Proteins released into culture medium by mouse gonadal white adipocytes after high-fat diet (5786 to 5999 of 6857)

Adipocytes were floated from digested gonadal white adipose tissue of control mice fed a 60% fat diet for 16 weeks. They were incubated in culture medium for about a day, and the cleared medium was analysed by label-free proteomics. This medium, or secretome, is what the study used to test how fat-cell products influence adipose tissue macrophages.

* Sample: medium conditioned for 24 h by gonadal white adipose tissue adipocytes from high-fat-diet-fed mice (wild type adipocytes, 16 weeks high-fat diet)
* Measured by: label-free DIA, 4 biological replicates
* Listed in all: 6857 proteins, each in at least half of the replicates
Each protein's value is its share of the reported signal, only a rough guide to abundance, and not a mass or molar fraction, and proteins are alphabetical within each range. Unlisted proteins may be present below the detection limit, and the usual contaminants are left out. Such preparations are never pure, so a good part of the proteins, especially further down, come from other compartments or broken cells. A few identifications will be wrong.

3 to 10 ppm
gene	accession	name
2410002F23Rik	A0A087WSJ7	RIKEN cDNA 2410002F23 gene
Abca3	Q8R420	Phospholipid-transporting ATPase ABCA3
Abcb10	Q9JI39	ATP-binding cassette sub-family B member 10, mitochondrial
Abcb1b	P06795	ATP-dependent translocase ABCB1
Abcb4	P21440	Phosphatidylcholine translocator ABCB4
Abcg2	Q7TMS5	Broad substrate specificity ATP-binding cassette transporter ABCG2
Amz2	Q400C8	Archaemetzincin-2
Ang	P21570	Angiogenin
Ankhd1	E9PUR0	Ankyrin repeat and KH domain containing 1
Ankib1	Q6ZPS6	Ankyrin repeat and IBR domain-containing protein 1
Ankrd27	Q3UMR0	Ankyrin repeat domain-containing protein 27
Ap5z1	Q3U829	AP-5 complex subunit zeta-1
Apba1	B2RUJ5	Amyloid-beta A4 precursor protein-binding family A member 1
Apobec1	P51908	C->U-editing enzyme APOBEC-1
Arap3	Q8R5G7	Arf-GAP with Rho-GAP domain, ANK repeat and PH domain-containing protein 3
Arhgap4	B1AUX5	Rho GTPase activating protein 4
Arhgap6	O54834	Rho GTPase-activating protein 6
Armcx3	Q8BHS6	Armadillo repeat-containing X-linked protein 3
Atad2	Q8CDM1	ATPase family AAA domain-containing protein 2
Atg10	Q8R1P4	Ubiquitin-like-conjugating enzyme ATG10
Atg2a	Q6P4T0	Autophagy-related protein 2 homolog A
Atp10b	B1AWN4	Phospholipid-transporting ATPase VB
Atp11c	Q9QZW0	Phospholipid-transporting ATPase 11C
B3GNT2	Q9Z222	N-acetyllactosaminide beta-1,3-N-acetylglucosaminyltransferase 2
Bad	Q61337	Bcl2-associated agonist of cell death
Bcas3	Q8CCN5	BCAS3 microtubule associated cell migration factor
Bcl2	P10417	Apoptosis regulator Bcl-2
Bcorl1	A2AQH4	BCL-6 corepressor-like protein 1
Bmp6	P20722	Bone morphogenetic protein 6
Brat1	Q8C3R1	Integrator complex assembly factor BRAT1
Brix1	Q9DCA5	Ribosome biogenesis protein BRX1 homolog
C2cd5	Q7TPS5	C2 domain-containing protein 5
C3ar1	O09047	C3a anaphylatoxin chemotactic receptor
Casc3	Q8K3W3	Protein CASC3
Ccnh	Q61458	Cyclin-H
Ccr1	P51675	C-C chemokine receptor type 1
Cd248	Q91V98	Endosialin
Cd72	P21855	B-cell differentiation antigen CD72
Cgrrf1	Q8BMJ7	Cell growth regulator with RING finger domain protein 1
Chuk	Q60680	Inhibitor of nuclear factor kappa-B kinase subunit alpha
Cldnd1	Q9CQX5	Claudin domain-containing protein 1
Clec12a	Q504P2	C-type lectin domain family 12 member A
Cln8	Q9QUK3	Protein CLN8
Clnk	Q9QZE2	Cytokine-dependent hematopoietic cell linker
Clock	O08785	Circadian locomoter output cycles protein kaput
Cmip	Q9D486	C-Maf-inducing protein
Cnrip1	Q5M8N0	CB1 cannabinoid receptor-interacting protein 1
Cnst	Q8CBC4	Consortin
Coq5	Q9CXI0	2-methoxy-6-polyprenyl-1,4-benzoquinol methylase, mitochondrial
Coq8a	Q60936	Atypical kinase COQ8A, mitochondrial
Cpne8	Q9DC53	Copine-8
Crim1	Q9JLL0	Cysteine-rich motor neuron 1 protein
Crnkl1	P63154	Crooked neck-like protein 1
Crppa	Q5RJG7	D-ribitol-5-phosphate cytidylyltransferase
Csgalnact2	Q8C1F4	Chondroitin sulfate N-acetylgalactosaminyltransferase 2
Cstf2t	Q8C7E9	Cleavage stimulation factor subunit 2 tau variant
Ctdspl	P58465	CTD small phosphatase-like protein
Custos	Q3UY34	Protein CUSTOS
Cwf19l1	Q8CI33	CWF19-like protein 1
Cyld	Q80TQ2	Ubiquitin carboxyl-terminal hydrolase CYLD
Cyp2j6	O54750	Cytochrome P450 2J6
Dapk3	O54784	Death-associated protein kinase 3
Dcp1a	Q91YD3	mRNA-decapping enzyme 1A
Dennd1b	Q3U1T9	DENN domain-containing protein 1B
Dip2a	Q8BWT5	Disco-interacting protein 2 homolog A
Dipk1a	Q9D6I7	Divergent protein kinase domain 1A
Dmac2l	Q9CRA7	ATP synthase subunit s, mitochondrial
Dnlz	Q9D113	DNL-type zinc finger protein
Dph3	Q8K0W9	Diphthamide biosynthesis protein 3
Dse	Q8BLI4	Dermatan-sulfate epimerase
Dusp19	Q8K4T5	Dual specificity protein phosphatase 19
Dusp9	Q7TNL7	Dual specificity protein phosphatase
Eefsec	Q9JHW4	Selenocysteine-specific elongation factor
Epx	P49290	Eosinophil peroxidase
Ero1b	Q8R2E9	ERO1-like protein beta
Exosc1	Q9DAA6	Exosome complex component CSL4
F3	P20352	Tissue factor
Fam20c	Q5MJS3	Extracellular serine/threonine protein kinase FAM20C
Fbp2	P70695	Fructose-1,6-bisphosphatase isozyme 2
Fchsd2	Q3USJ8	F-BAR and double SH3 domains protein 2
Fhip2b	Q80YR2	FHF complex subunit HOOK-interacting protein 2B
Fkbp14	P59024	Peptidyl-prolyl cis-trans isomerase FKBP14
Fli1	P26323	Friend leukemia integration 1 transcription factor
Folr1	P35846	Folate receptor alpha
Gcnt2	Q7TPQ8	Glucosaminyl (N-acetyl) transferase 2 (I blood group)
Gigyf1	Q99MR1	GRB10-interacting GYF protein 1
Gtf3c5	Q8R2T8	General transcription factor 3C polypeptide 5
H2-DMb1	P35737	Class II histocompatibility antigen, M beta 1 chain
Haao	Q78JT3	3-hydroxyanthranilate 3,4-dioxygenase
Hars2	Q99KK9	Histidine--tRNA ligase, mitochondrial
Herc1	E9PZP8	HECT-type E3 ubiquitin transferase
Hexim1	Q8R409	Protein HEXIM1
Hfm1	D3Z4R1	Probable ATP-dependent DNA helicase HFM1
Hif1an	Q8BLR9	Hypoxia-inducible factor 1-alpha inhibitor
Hltf	Q6PCN7	Helicase-like transcription factor
Hsd3b7	Q9EQC1	3 beta-hydroxysteroid dehydrogenase type 7
Hspbap1	Q8BK58	HSPB1-associated protein 1
Ints1	Q6P4S8	Integrator complex subunit 1
Ints2	Q80UK8	Integrator complex subunit 2
Ints9	Q8K114	Integrator complex subunit 9
Ipo8	Q7TMY7	Importin-8
Itga4	Q00651	Integrin alpha-4
Junb	P09450	Transcription factor JunB
Kcmf1	Q80UY2	E3 ubiquitin-protein ligase KCMF1
Klra1	P20937	T-cell surface glycoprotein YE1/48
Kti12	Q9D1R2	Protein KTI12 homolog
Lmbrd1	Q8K0B2	Lysosomal cobalamin transport escort protein LMBD1
Lrfn3	Q8BLY3	Leucine-rich repeat and fibronectin type-III domain-containing protein 3
Lyve1	Q8BHC0	Lymphatic vessel endothelial hyaluronic acid receptor 1
Man1b1	A2AJ15	Endoplasmic reticulum mannosyl-oligosaccharide 1,2-alpha-mannosidase
Met	P16056	Hepatocyte growth factor receptor
Mettl1	Q9Z120	tRNA (guanine-N(7)-)-methyltransferase
Mfn1	Q811U4	Mitofusin-1
Mgam	A0A571BF69	Sucrase-isomaltase, intestinal
Micall1	Q8BGT6	MICAL-like protein 1
Mki67	E9PVX6	Proliferation marker protein Ki-67
Mnat1	P51949	CDK-activating kinase assembly factor MAT1
Mphosph8	Q3TYA6	M-phase phosphoprotein 8
Mrpl1	Q99N96	Large ribosomal subunit protein uL1m
Mrpl13	Q9D1P0	Large ribosomal subunit protein uL13m
Mrpl14	Q9D1I6	Large ribosomal subunit protein uL14m
Mrpl4	Q9DCU6	Large ribosomal subunit protein uL4m
Mrpl50	Q8VDT9	Large ribosomal subunit protein mL50
Mrps16	Q9CPX7	Small ribosomal subunit protein bS16m
Msrb1	Q9JLC3	Methionine-R-sulfoxide reductase B1
Msto1	Q2YDW2	Protein misato homolog 1
Mtnd5	P03921	NADH-ubiquinone oxidoreductase chain 5
Mup20	Q5FW60	Major urinary protein 20
Mylk4	Q5SUV5	Myosin light chain kinase family member 4
Myorg	Q69ZQ1	Myogenesis-regulating glycosidase
Naa35	Q6PHQ8	N-alpha-acetyltransferase 35, NatC auxiliary subunit
Nbeal1	E9PYP2	Neurobeachin like 1
Ndufa11	Q9D8B4	NADH dehydrogenase [ubiquinone] 1 alpha subcomplex subunit 11
Nfatc2	Q60591	Nuclear factor of activated T-cells, cytoplasmic 2
Nkiras2	Q9CR56	NF-kappa-B inhibitor-interacting Ras-like protein 2
Nkrf	Q8BY02	NF-kappa-B-repressing factor
Nlrc4	Q3UP24	NLR family CARD domain-containing protein 4
Nme4	Q9WV84	Nucleoside diphosphate kinase, mitochondrial
Nop14	Q8R3N1	Nucleolar protein 14
Nufip2	Q5F2E7	FMR1-interacting protein NUFIP2
Nvl	Q9DBY8	Nuclear valosin-containing protein-like
Ogfod1	Q3U0K8	Prolyl 3-hydroxylase OGFOD1
Or6n2	E9Q5F1	Olfactory receptor
Parvg	Q9ERD8	Gamma-parvin
Pax2	A0A0R4J267	Paired box 2
Paxbp1	P58501	PAX3- and PAX7-binding protein 1
Pdcd2	P46718	Programmed cell death protein 2
Pdgfra	P26618	Platelet-derived growth factor receptor alpha
Pecr	Q99MZ7	Peroxisomal trans-2-enoyl-CoA reductase
Pes1	Q9EQ61	Pescadillo homolog
Pex11g	Q6P6M5	Peroxisomal membrane protein 11C
Pisd	Q8BSF4	Phosphatidylserine decarboxylase proenzyme, mitochondrial
Plcl2	Q8K394	Inactive phospholipase C-like protein 2
Plxdc1	Q91ZV7	Plexin domain-containing protein 1
Plxna4	Q80UG2	Plexin-A4
Pom121	Q8K3Z9	Nuclear envelope pore membrane protein POM 121
Prim2	P33610	DNA primase large subunit
Q8C5K5	Q8C5K5	Uncharacterized protein CXorf38 homolog
Ramp2	Q9WUP0	Receptor activity-modifying protein 2
Rars2	Q3U186	Probable arginine--tRNA ligase, mitochondrial
Rbck1	Q9WUB0	RanBP-type and C3HC4-type zinc finger-containing protein 1
Rbm28	Q8CGC6	RNA-binding protein 28
Rcl1	Q9JJT0	RNA 3'-terminal phosphate cyclase-like protein
Ripor1	Q68FE6	Rho family-interacting cell polarization regulator 1
Rnaseh1	O70338	Ribonuclease H1
Rnaseh2b	Q80ZV0	Ribonuclease H2 subunit B
Rps6kc1	Q8BLK9	Ribosomal protein S6 kinase delta-1
Rrp12	Q6P5B0	RRP12-like protein
Rrp8	Q9DB85	Ribosomal RNA-processing protein 8
Rtn4rl2	Q7M6Z0	Reticulon-4 receptor-like 2
Sars2	Q9JJL8	Serine--tRNA ligase, mitochondrial
Scoc	Q78YZ6	Short coiled-coil protein
Setd2	E9Q5F9	Histone-lysine N-methyltransferase SETD2
Sh3bp2	Q06649	SH3 domain-binding protein 2
Sh3bp5l	Q99LH9	SH3 domain-binding protein 5-like
Sh3d19	Q91X43	SH3 domain-containing protein 19
Shroom2	A2ALU4	Protein Shroom2
Siglec15	A7E1W8	SIGLEC-I
Slc30a6	Q8BJM5	Zinc transporter 6
Slc49a4	Q8BFQ6	Solute carrier family 49 member 4
Slitrk5	Q810B7	SLIT and NTRK-like protein 5
Snap47	Q8R570	Synaptosomal-associated protein 47
Snx30	Q8CE50	Sorting nexin-30
Spred1	Q924S8	Sprouty-related, EVH1 domain-containing protein 1
Ssxb5	Q6XAS2	SSX member B5
Syt9	D3YVX0	Synaptotagmin IX
Taf5	Q8C092	Transcription initiation factor TFIID subunit 5
Tbl3	Q8C4J7	Transducin beta-like protein 3
Tfr2	Q9JKX3	Transferrin receptor protein 2
Them6	Q80ZW2	Protein THEM6
Tle4	Q62441	Transducin-like enhancer protein 4
Tma16	Q9CR02	Translation machinery-associated protein 16
Tmem200c	J3QK46	Transmembrane protein 200C
Tmppe	D3Z286	Transmembrane protein with metallophosphoesterase domain
Toe1	Q9D2E2	Target of EGR1 protein 1
Tor2a	Q8R1J9	Torsin-2A
Tp53bp2	Q8CG79	Apoptosis-stimulating of p53 protein 2
Traf6	P70196	TNF receptor-associated factor 6
Trip13	Q3UA06	Pachytene checkpoint protein 2 homolog
Trmt61a	Q80XC2	tRNA (adenine(58)-N(1))-methyltransferase catalytic subunit TRMT61A
Tsen34	Q8BMZ5	tRNA-splicing endonuclease subunit Sen34
Ttpal	Q9D3D0	Alpha-tocopherol transfer protein-like
Tyw1	Q8BJM7	S-adenosyl-L-methionine-dependent tRNA 4-demethylwyosine synthase TYW1
Uqcc4	Q6RUT7	Ubiquinol-cytochrome c reductase complex assembly factor 4
Usp30	Q3UN04	Ubiquitin carboxyl-terminal hydrolase 30
Vav2	Q60992	Guanine nucleotide exchange factor VAV2
Wbp4	Q61048	WW domain-binding protein 4
Wdr47	Q8CGF6	WD repeat-containing protein 47
Wdr6	Q99ME2	tRNA (34-2'-O)-methyltransferase regulator WDR6
Wipi2	Q80W47	WD repeat domain phosphoinositide-interacting protein 2
Xab2	Q9DCD2	Pre-mRNA-splicing factor SYF1
Yars2	Q8BYL4	Tyrosine--tRNA ligase, mitochondrial
Ythdf2	Q91YT7	YTH domain-containing family protein 2
Zfp965	A2BE21	Novel KRAB box and zinc finger, C2H2 type domain containing protein